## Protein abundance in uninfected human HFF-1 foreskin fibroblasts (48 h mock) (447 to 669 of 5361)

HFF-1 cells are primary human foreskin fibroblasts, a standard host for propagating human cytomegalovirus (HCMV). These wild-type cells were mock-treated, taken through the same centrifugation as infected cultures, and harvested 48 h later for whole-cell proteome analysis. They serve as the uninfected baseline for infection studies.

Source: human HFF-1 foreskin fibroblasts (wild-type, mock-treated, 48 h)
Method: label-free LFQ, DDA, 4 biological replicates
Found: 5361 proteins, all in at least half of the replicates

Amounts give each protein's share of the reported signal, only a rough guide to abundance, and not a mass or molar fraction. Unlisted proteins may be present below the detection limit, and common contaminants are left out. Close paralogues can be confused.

| rank | gene | protein name | share (%) | found in |
| --- | --- | --- | --- | --- |
| 447 | SEC22B | Vesicle-trafficking protein SEC22b | 0.043 | 4/4 |
| 448 | STAT1 | Signal transducer and activator of transcription 1-alpha/beta | 0.042 | 4/4 |
| 449 | EIF3C/EIF3CL | Eukaryotic translation initiation factor 3 subunit C | 0.042 | 4/4 |
| 450 | RAI14 | Ankycorbin | 0.042 | 4/4 |
| 451 | PRDX5 | Peroxiredoxin-5, mitochondrial | 0.042 | 4/4 |
| 452 | RPL31 | Large ribosomal subunit protein eL31 | 0.042 | 4/4 |
| 453 | NNT | NAD(P) transhydrogenase, mitochondrial | 0.042 | 4/4 |
| 454 | PSMD6 | 26S proteasome non-ATPase regulatory subunit 6 | 0.042 | 4/4 |
| 455 | MAP1A | Microtubule-associated protein 1A | 0.042 | 4/4 |
| 456 | PALLD | Palladin | 0.042 | 4/4 |
| 457 | GFPT1 | Glutamine--fructose-6-phosphate aminotransferase [isomerizing] 1 | 0.042 | 4/4 |
| 458 | PDLIM1 | PDZ and LIM domain protein 1 | 0.041 | 4/4 |
| 459 | PPP1CA | Serine/threonine-protein phosphatase PP1-alpha catalytic subunit | 0.041 | 4/4 |
| 460 | ARPC3 | Actin-related protein 2/3 complex subunit 3 | 0.041 | 4/4 |
| 461 | ATP5PO | ATP synthase peripheral stalk subunit OSCP, mitochondrial | 0.041 | 4/4 |
| 462 | EFTUD2 | 116 kDa U5 small nuclear ribonucleoprotein component | 0.041 | 4/4 |
| 463 | TFRC | Transferrin receptor protein 1 | 0.041 | 4/4 |
| 464 | ARF4 | ADP-ribosylation factor 4 | 0.041 | 4/4 |
| 465 | CAPN1 | Calpain-1 catalytic subunit | 0.041 | 4/4 |
| 466 | ACTR1A | Alpha-centractin | 0.041 | 4/4 |
| 467 | FHL1 | Four and a half LIM domains protein 1 | 0.041 | 4/4 |
| 468 | RAP1B/RAP1BL | Ras-related protein Rap-1b | 0.041 | 4/4 |
| 469 | GLS | Glutaminase kidney isoform, mitochondrial | 0.04 | 4/4 |
| 470 | SSR4 | Translocon-associated protein subunit delta | 0.04 | 4/4 |
| 471 | PSMA1 | Proteasome subunit alpha type-1 | 0.04 | 4/4 |
| 472 | DCTN2 | Dynactin subunit 2 | 0.04 | 4/4 |
| 473 | HSPH1 | Heat shock protein 105 kDa | 0.04 | 4/4 |
| 474 | KRT7 | Keratin, type II cytoskeletal 7 | 0.04 | 4/4 |
| 475 | PRDX3 | Thioredoxin-dependent peroxide reductase, mitochondrial | 0.04 | 4/4 |
| 476 | RPL27A | Large ribosomal subunit protein uL15 | 0.04 | 4/4 |
| 477 | CNN2 | Calponin-2 | 0.039 | 4/4 |
| 478 | VPS35 | Vacuolar protein sorting-associated protein 35 | 0.039 | 4/4 |
| 479 | COPE | Coatomer subunit epsilon | 0.039 | 4/4 |
| 480 | HNRNPH3 | Heterogeneous nuclear ribonucleoprotein H3 | 0.039 | 4/4 |
| 481 | PSMC2 | 26S proteasome regulatory subunit 7 | 0.039 | 4/4 |
| 482 | FUBP1 | Far upstream element-binding protein 1 | 0.039 | 4/4 |
| 483 | DHX15 | ATP-dependent RNA helicase DHX15 | 0.039 | 4/4 |
| 484 | FKBP9 | Peptidyl-prolyl cis-trans isomerase FKBP9 | 0.039 | 4/4 |
| 485 | HEXB | Beta-hexosaminidase subunit beta | 0.038 | 4/4 |
| 486 | USP5 | Ubiquitin carboxyl-terminal hydrolase 5 | 0.038 | 4/4 |
| 487 | SAR1A | Small COPII coat GTPase SAR1A | 0.038 | 4/4 |
| 488 | RPS5 | Small ribosomal subunit protein uS7 | 0.038 | 4/4 |
| 489 | SOD1 | Superoxide dismutase [Cu-Zn] | 0.038 | 4/4 |
| 490 | SEC23A | Protein transport protein Sec23A | 0.038 | 4/4 |
| 491 | SF3A1 | Splicing factor 3A subunit 1 | 0.038 | 4/4 |
| 492 | TMPO | Lamina-associated polypeptide 2, isoform alpha | 0.038 | 4/4 |
| 493 | SEC61A1 | Protein transport protein Sec61 subunit alpha isoform 1 | 0.038 | 4/4 |
| 494 | UBR4 | E3 ubiquitin-protein ligase UBR4 | 0.038 | 4/4 |
| 495 | H2AZ2/H2AZ1 | Histone H2A.V | 0.038 | 4/4 |
| 496 | EIF3E | Eukaryotic translation initiation factor 3 subunit E | 0.038 | 4/4 |
| 497 | NOMO1 | BOS complex subunit NOMO1 | 0.038 | 4/4 |
| 498 | APMAP | Adipocyte plasma membrane-associated protein | 0.038 | 4/4 |
| 499 | CAPZA1 | F-actin-capping protein subunit alpha-1 | 0.037 | 4/4 |
| 500 | PSMC1 | 26S proteasome regulatory subunit 4 | 0.037 | 4/4 |
| 501 | PSMC5 | 26S proteasome regulatory subunit 8 | 0.037 | 4/4 |
| 502 | PSMC3 | 26S proteasome regulatory subunit 6A | 0.037 | 4/4 |
| 503 | RPL11 | Large ribosomal subunit protein uL5 | 0.037 | 4/4 |
| 504 | BCAP31 | B-cell receptor-associated protein 31 | 0.037 | 4/4 |
| 505 | DDX21 | Nucleolar RNA helicase 2 | 0.037 | 4/4 |
| 506 | ETFA | Electron transfer flavoprotein subunit alpha, mitochondrial | 0.037 | 4/4 |
| 507 | VAPA | Vesicle-associated membrane protein-associated protein A | 0.037 | 4/4 |
| 508 | HSD17B4 | Peroxisomal multifunctional enzyme type 2 | 0.037 | 4/4 |
| 509 | TARS1 | Threonine--tRNA ligase 1, cytoplasmic | 0.037 | 4/4 |
| 510 | AKAP12 | A-kinase anchor protein 12 | 0.037 | 4/4 |
| 511 | RPS23 | Small ribosomal subunit protein uS12 | 0.037 | 4/4 |
| 512 | SRSF3 | Serine/arginine-rich splicing factor 3 | 0.037 | 4/4 |
| 513 | SOD2 | Superoxide dismutase [Mn], mitochondrial | 0.037 | 4/4 |
| 514 | HSPA6 | Heat shock 70 kDa protein 6 | 0.037 | 3/4 |
| 515 | RANGAP1 | Ran GTPase-activating protein 1 | 0.037 | 4/4 |
| 516 | SURF4 | Surfeit locus protein 4 | 0.036 | 4/4 |
| 517 | RAB6A | Ras-related protein Rab-6A | 0.036 | 4/4 |
| 518 | KARS1 | Lysine--tRNA ligase | 0.036 | 4/4 |
| 519 | RPL23 | Large ribosomal subunit protein uL14 | 0.036 | 4/4 |
| 520 | RPS10 | Small ribosomal subunit protein eS10 | 0.036 | 4/4 |
| 521 | MARS1 | Methionine--tRNA ligase, cytoplasmic | 0.036 | 4/4 |
| 522 | RAC1/RAC3 | Ras-related C3 botulinum toxin substrate 1 | 0.036 | 4/4 |
| 523 | IMPDH2 | Inosine-5'-monophosphate dehydrogenase 2 | 0.035 | 4/4 |
| 524 | CAPRIN1 | Caprin-1 | 0.035 | 4/4 |
| 525 | CEMIP | Cell migration-inducing and hyaluronan-binding protein | 0.035 | 4/4 |
| 526 | HDGF | Hepatoma-derived growth factor | 0.035 | 4/4 |
| 527 | SERBP1 | SERPINE1 mRNA-binding protein 1 | 0.035 | 4/4 |
| 528 | CTNND1 | Catenin delta-1 | 0.035 | 4/4 |
| 529 | PRDX4 | Peroxiredoxin-4 | 0.035 | 4/4 |
| 530 | PPP1R12A | Protein phosphatase 1 regulatory subunit 12A | 0.035 | 4/4 |
| 531 | MAPRE1 | Microtubule-associated protein RP/EB family member 1 | 0.035 | 4/4 |
| 532 | ELAVL1 | ELAV-like protein 1 | 0.035 | 4/4 |
| 533 | HLA-A | HLA class I histocompatibility antigen, A alpha chain | 0.035 | 4/4 |
| 534 | STT3A | Dolichyl-diphosphooligosaccharide--protein glycosyltransferase subunit STT3A | 0.035 | 4/4 |
| 535 | ATP6V1A | V-type proton ATPase catalytic subunit A | 0.035 | 4/4 |
| 536 | NUDC | Nuclear migration protein nudC | 0.035 | 4/4 |
| 537 | PEBP1 | Phosphatidylethanolamine-binding protein 1 | 0.035 | 4/4 |
| 538 | AKR1B1 | Aldo-keto reductase family 1 member B1 | 0.034 | 4/4 |
| 539 | PSME1 | Proteasome activator complex subunit 1 | 0.034 | 4/4 |
| 540 | MYO1B | Unconventional myosin-Ib | 0.034 | 4/4 |
| 541 | TPT1 | Translationally-controlled tumor protein | 0.034 | 4/4 |
| 542 | PSMB1 | Proteasome subunit beta type-1 | 0.034 | 4/4 |
| 543 | PSMC6 | 26S proteasome regulatory subunit 10B | 0.034 | 4/4 |
| 544 | RPS17 | Small ribosomal subunit protein eS17 | 0.034 | 4/4 |
| 545 | MDH1 | Malate dehydrogenase, cytoplasmic | 0.034 | 4/4 |
| 546 | RPL22 | Large ribosomal subunit protein eL22 | 0.034 | 4/4 |
| 547 | CAPZA2 | F-actin-capping protein subunit alpha-2 | 0.034 | 4/4 |
| 548 | CTNNB1 | Catenin beta-1 | 0.034 | 4/4 |
| 549 | EIF4H | Eukaryotic translation initiation factor 4H | 0.034 | 4/4 |
| 550 | EIF4G2 | Eukaryotic translation initiation factor 4 gamma 2 | 0.033 | 4/4 |
| 551 | CSTB | Cystatin-B | 0.033 | 4/4 |
| 552 | LARS1 | Leucine--tRNA ligase, cytoplasmic | 0.033 | 4/4 |
| 553 | RAD23B | UV excision repair protein RAD23 homolog B | 0.033 | 4/4 |
| 554 | SEC24D | Protein transport protein Sec24D | 0.033 | 4/4 |
| 555 | CBR1 | Carbonyl reductase [NADPH] 1 | 0.033 | 4/4 |
| 556 | RUVBL1 | RuvB-like 1 | 0.033 | 4/4 |
| 557 | CD109 | CD109 antigen | 0.033 | 4/4 |
| 558 | NDUFS1 | NADH-ubiquinone oxidoreductase 75 kDa subunit, mitochondrial | 0.033 | 4/4 |
| 559 | TPD52L2 | Tumor protein D54 | 0.033 | 4/4 |
| 560 | SRSF1 | Serine/arginine-rich splicing factor 1 | 0.033 | 4/4 |
| 561 | RPS24 | Small ribosomal subunit protein eS24 | 0.033 | 4/4 |
| 562 | NUCB2 | Nucleobindin-2 | 0.033 | 4/4 |
| 563 | ARHGAP1 | Rho GTPase-activating protein 1 | 0.033 | 4/4 |
| 564 | RPL18A | Large ribosomal subunit protein eL20 | 0.032 | 4/4 |
| 565 | COX4I1 | Cytochrome c oxidase subunit 4 isoform 1, mitochondrial | 0.032 | 4/4 |
| 566 | UPF1 | Regulator of nonsense transcripts 1 | 0.032 | 4/4 |
| 567 | SUPT16H | FACT complex subunit SPT16 | 0.032 | 4/4 |
| 568 | HNRNPF | Heterogeneous nuclear ribonucleoprotein F | 0.032 | 4/4 |
| 569 | RAB2A | Ras-related protein Rab-2A | 0.032 | 4/4 |
| 570 | PSMA6 | Proteasome subunit alpha type-6 | 0.032 | 4/4 |
| 571 | CAPN2 | Calpain-2 catalytic subunit | 0.032 | 4/4 |
| 572 | RUVBL2 | RuvB-like 2 | 0.032 | 4/4 |
| 573 | RPL32 | Large ribosomal subunit protein eL32 | 0.032 | 4/4 |
| 574 | OAT | Ornithine aminotransferase, mitochondrial | 0.032 | 4/4 |
| 575 | FH | Fumarate hydratase, mitochondrial | 0.032 | 4/4 |
| 576 | PTGS1 | Prostaglandin G/H synthase 1 | 0.032 | 4/4 |
| 577 | ILK | Scaffold protein ILK | 0.032 | 4/4 |
| 578 | PDGFRB | Platelet-derived growth factor receptor beta | 0.032 | 4/4 |
| 579 | S100A10 | Protein S100-A10 | 0.032 | 4/4 |
| 580 | CUL4B | Cullin-4B | 0.032 | 4/4 |
| 581 | MT-CO2 | Cytochrome c oxidase subunit 2 | 0.032 | 4/4 |
| 582 | HSD17B10 | 3-hydroxyacyl-CoA dehydrogenase type-2 | 0.032 | 4/4 |
| 583 | RPLP1 | Large ribosomal subunit protein P1 | 0.032 | 4/4 |
| 584 | CSDE1 | Cold shock domain-containing protein E1 | 0.032 | 4/4 |
| 585 | IPO7 | Importin-7 | 0.032 | 4/4 |
| 586 | PSMB5 | Proteasome subunit beta type-5 | 0.032 | 4/4 |
| 587 | NAP1L1 | Nucleosome assembly protein 1-like 1 | 0.032 | 4/4 |
| 588 | CHD4 | Chromodomain-helicase-DNA-binding protein 4 | 0.032 | 4/4 |
| 589 | CKAP5 | Cytoskeleton-associated protein 5 | 0.031 | 4/4 |
| 590 | NEXN | Nexilin | 0.031 | 4/4 |
| 591 | SERPINB6 | Serpin B6 | 0.031 | 4/4 |
| 592 | RECQL | ATP-dependent DNA helicase Q1 | 0.031 | 4/4 |
| 593 | ATP5PB | ATP synthase peripheral stalk subunit b, mitochondrial | 0.031 | 4/4 |
| 594 | AP3D1 | AP-3 complex subunit delta-1 | 0.031 | 4/4 |
| 595 | PITRM1 | Presequence protease, mitochondrial | 0.031 | 4/4 |
| 596 | SCARB2 | Lysosome membrane protein 2 | 0.031 | 4/4 |
| 597 | UQCRC2 | Cytochrome b-c1 complex subunit 2, mitochondrial | 0.031 | 4/4 |
| 598 | SDHA | Succinate dehydrogenase [ubiquinone] flavoprotein subunit, mitochondrial | 0.031 | 4/4 |
| 599 | EIF3F | Eukaryotic translation initiation factor 3 subunit F | 0.031 | 4/4 |
| 600 | AP3B1 | AP-3 complex subunit beta-1 | 0.031 | 4/4 |
| 601 | PCYOX1 | Prenylcysteine oxidase 1 | 0.031 | 4/4 |
| 602 | LAMC1 | Laminin subunit gamma-1 | 0.031 | 4/4 |
| 603 | COX5A | Cytochrome c oxidase subunit 5A, mitochondrial | 0.03 | 4/4 |
| 604 | RPL29 | Large ribosomal subunit protein eL29 | 0.03 | 4/4 |
| 605 | THRAP3 | Thyroid hormone receptor-associated protein 3 | 0.03 | 4/4 |
| 606 | HUWE1 | E3 ubiquitin-protein ligase HUWE1 | 0.03 | 4/4 |
| 607 | LMAN2 | Vesicular integral-membrane protein VIP36 | 0.03 | 4/4 |
| 608 | ADH5 | Alcohol dehydrogenase class-3 | 0.03 | 4/4 |
| 609 | NAP1L4 | Nucleosome assembly protein 1-like 4 | 0.03 | 4/4 |
| 610 | HSPA2 | Heat shock-related 70 kDa protein 2 | 0.03 | 4/4 |
| 611 | PSMD13 | 26S proteasome non-ATPase regulatory subunit 13 | 0.03 | 4/4 |
| 612 | HSD17B12 | Very-long-chain 3-oxoacyl-CoA reductase | 0.03 | 4/4 |
| 613 | SRPRA | Signal recognition particle receptor subunit alpha | 0.03 | 4/4 |
| 614 | LRPAP1 | Alpha-2-macroglobulin receptor-associated protein | 0.03 | 4/4 |
| 615 | RPS21 | Small ribosomal subunit protein eS21 | 0.03 | 4/4 |
| 616 | PLOD3 | Multifunctional procollagen lysine hydroxylase and glycosyltransferase LH3 | 0.03 | 4/4 |
| 617 | PTK7 | Inactive tyrosine-protein kinase 7 | 0.03 | 4/4 |
| 618 | TNKS1BP1 | 182 kDa tankyrase-1-binding protein | 0.03 | 4/4 |
| 619 | UACA | Uveal autoantigen with coiled-coil domains and ankyrin repeats | 0.03 | 4/4 |
| 620 | HNRNPDL | Heterogeneous nuclear ribonucleoprotein D-like | 0.03 | 4/4 |
| 621 | RPL35A | Large ribosomal subunit protein eL33 | 0.03 | 4/4 |
| 622 | PSMB4 | Proteasome subunit beta type-4 | 0.029 | 4/4 |
| 623 | PRPF19 | Pre-mRNA-processing factor 19 | 0.029 | 4/4 |
| 624 | GNB2 | Guanine nucleotide-binding protein G(I)/G(S)/G(T) subunit beta-2 | 0.029 | 4/4 |
| 625 | GBE1 | 1,4-alpha-glucan-branching enzyme | 0.029 | 4/4 |
| 626 | ATAD3A | ATPase family AAA domain-containing protein 3A | 0.029 | 4/4 |
| 627 | SNRNP70 | U1 small nuclear ribonucleoprotein 70 kDa | 0.029 | 4/4 |
| 628 | EPHX1 | Epoxide hydrolase 1 | 0.029 | 4/4 |
| 629 | NOP56 | Nucleolar protein 56 | 0.029 | 4/4 |
| 630 | MPRIP | Myosin phosphatase Rho-interacting protein | 0.029 | 4/4 |
| 631 | AP2M1 | AP-2 complex subunit mu | 0.029 | 4/4 |
| 632 | ALDH1L2 | Mitochondrial 10-formyltetrahydrofolate dehydrogenase | 0.029 | 4/4 |
| 633 | MRC2 | C-type mannose receptor 2 | 0.029 | 4/4 |
| 634 | HM13 | Signal peptide peptidase | 0.029 | 4/4 |
| 635 | ERLIN2 | Erlin-2 | 0.029 | 4/4 |
| 636 | STRAP | Serine-threonine kinase receptor-associated protein | 0.029 | 4/4 |
| 637 | GSPT1 | Eukaryotic peptide chain release factor GTP-binding subunit ERF3A | 0.029 | 4/4 |
| 638 | DLST | Dihydrolipoyllysine-residue succinyltransferase component of 2-oxoglutarate dehydrogenase complex, mitochondrial | 0.029 | 4/4 |
| 639 | DNM1L | Dynamin-1-like protein | 0.028 | 4/4 |
| 640 | CAT | Catalase | 0.028 | 4/4 |
| 641 | SLC25A24 | Mitochondrial adenyl nucleotide antiporter SLC25A24 | 0.028 | 4/4 |
| 642 | NUCB1 | Nucleobindin-1 | 0.028 | 4/4 |
| 643 | VDAC3 | Non-selective voltage-gated ion channel VDAC3 | 0.028 | 4/4 |
| 644 | SRRM2 | Serine/arginine repetitive matrix protein 2 | 0.028 | 4/4 |
| 645 | HNRNPUL1 | Heterogeneous nuclear ribonucleoprotein U-like protein 1 | 0.028 | 4/4 |
| 646 | HMGB2 | High mobility group protein B2 | 0.028 | 4/4 |
| 647 | CAD | Multifunctional protein CAD | 0.028 | 4/4 |
| 648 | DSTN | Destrin | 0.028 | 4/4 |
| 649 | PSAT1 | Phosphoserine aminotransferase | 0.028 | 4/4 |
| 650 | MTCH2 | Mitochondrial carrier homolog 2 | 0.028 | 4/4 |
| 651 | PEA15 | Astrocytic phosphoprotein PEA-15 | 0.028 | 4/4 |
| 652 | PSMA3 | Proteasome subunit alpha type-3 | 0.028 | 4/4 |
| 653 | LAMB1 | Laminin subunit beta-1 | 0.027 | 4/4 |
| 654 | FBL | rRNA 2'-O-methyltransferase fibrillarin | 0.027 | 4/4 |
| 655 | PLOD2 | Procollagen-lysine,2-oxoglutarate 5-dioxygenase 2 | 0.027 | 4/4 |
| 656 | EIF3I | Eukaryotic translation initiation factor 3 subunit I | 0.027 | 4/4 |
| 657 | NNMT | Nicotinamide N-methyltransferase | 0.027 | 4/4 |
| 658 | RALY | RNA-binding protein Raly | 0.027 | 4/4 |
| 659 | RANBP2 | E3 SUMO-protein ligase RanBP2 | 0.027 | 4/4 |
| 660 | FAM114A1 | Protein NOXP20 | 0.027 | 4/4 |
| 661 | ATP5PD | ATP synthase peripheral stalk subunit d, mitochondrial | 0.027 | 4/4 |
| 662 | TMX3 | Protein disulfide-isomerase TMX3 | 0.027 | 4/4 |
| 663 | DNM2 | Dynamin-2 | 0.027 | 4/4 |
| 664 | RBM14 | RNA-binding protein 14 | 0.027 | 4/4 |
| 665 | FARSB | Phenylalanine--tRNA ligase beta subunit | 0.027 | 4/4 |
| 666 | PPA1 | Inorganic pyrophosphatase | 0.027 | 4/4 |
| 667 | COLGALT1 | Procollagen galactosyltransferase 1 | 0.027 | 4/4 |
| 668 | PUF60 | Poly(U)-binding-splicing factor PUF60 | 0.027 | 4/4 |
| 669 | MCM5 | DNA replication licensing factor MCM5 | 0.027 | 4/4 |